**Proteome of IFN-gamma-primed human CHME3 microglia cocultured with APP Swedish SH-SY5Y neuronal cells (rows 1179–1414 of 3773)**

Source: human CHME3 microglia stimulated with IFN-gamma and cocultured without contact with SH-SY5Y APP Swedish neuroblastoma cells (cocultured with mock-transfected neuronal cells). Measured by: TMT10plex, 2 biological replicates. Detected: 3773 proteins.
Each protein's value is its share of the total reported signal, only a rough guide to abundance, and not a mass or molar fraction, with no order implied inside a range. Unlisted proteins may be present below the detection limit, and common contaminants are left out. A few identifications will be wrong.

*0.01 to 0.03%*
Protein LOC102724023 (A0A096LNH5); ABCF2; ACTR2; ACTR3; ADD1; AGL; ALDH16A1; ALDH3A2; ALYREF.
ANKHD1; ANP32A; ANXA7; AP2A1; APPL1; APPL2; ARHGAP18; ARHGAP29; ARHGEF1.
ARPC5; ASMTL; ASNS; ATP2B1; BAIAP2; BIN1; BOP1; C12ORF10; CBR3.
CCDC6; CCDC91; CD2BP2; CD44; CDC42BPB; CDK1; CDK6; CENPV; CEP55.
CHID1; CHORDC1; CLASP1; COASY; COLGALT1; COPE; COPG2; COX6B1; CPT2.
CRK; CTSD; CUL1; CUL4A; CWC22; DAPK3; DCAF1; DDAH2; DDRGK1.
DDX17; DDX41; DHCR24; DHFR; DHX37; DHX8; DNTTIP2; DOCK1; DOCK7.
DR1; DRG1; DYNC1LI2; ECHS1; EEF1D; EHD1; EIF4A1; ELAC2; ELAVL1.
EMC1; EMC7; ERCC6L; ERP44; ESF1; EXOC4; FAF1; FCF1; FDXR.
FERMT2; FTSJ3; GALNT2; GGCX; GID8; GIT2; GMDS; GOLIM4; GOLPH3.
GPD2; Vacuolar protein sorting-associated protein 33A (H3BMM5); HADH; HCCS; HELLS; HIP1R; HK2; ICAM1; IFI35.
IFIT5; INF2; IPO4; KARS1; KIFC1; KLC1; LAMC1; LAS1L; MAT2B.
MBD3; MBOAT7; ME1; MLLT4; MOV10; MRPS22; MRPS28; MTDH; NAA10.
NAA25; NADK2; NCBP2; NEDD1; NFKB2; NOB1; NOC3L; NUDCD1; NUP153.
NUP188; NUP214; NUP50; ORC2; OSBPL11; PABPC4; PAFAH1B1; PAFAH1B3; PAICS.
PAK2; PALLD; PBRM1; PCBP2; PDLIM5; PEBP1; PGLS; PGM2; PIGS.
PIK3C2A; PIN4; PMVK; POLA1; POLR2E; POP1; PPIF; PPIH; PPIL4.
PPM1F; PPP1R7; PPP2R2A; PPP2R5D; PPP6R3; PQBP1; PRKCA; PRPF4; PSMA6.
PSMB9; PTMA; RAB3GAP2; RABEP2; RAC3; RALB; RASA1; RBM12B; RBM6.
RBPMS; RFC3; RNASEH2A; RNPS1; RPL23A; RPN2; RRM2; RTL1; SAAL1.
SACM1L; SACS; SARNP; SAT2; SCAMP2; SCARB2; SDAD1; SEC23A; SEC23IP.
SEC24A; SEPT2; SEPT5; SH3BGRL3; SKP1; SLC30A7; SLC4A1AP; SMCHD1; SNF8.
SNRPA; SNRPD2; SRRM1; SRSF3; STAT2; STUB1; STX5; SVIP; SYMPK.
TACC3; TBCC; TBCE; TGFBI; THEM6; THUMPD3; TJP1; TMF1; TMSB4X.
TPD52L2; TPT1; TRAPPC3; TRMT1; TRMT10C; TSFM; UACA; UBE2V1; UFD1.
USP39; UTP15; UTP4; UTP6; VAPA; VDAC2; WDR12; WDR26; WNK1.
ZRANB2; ZW10.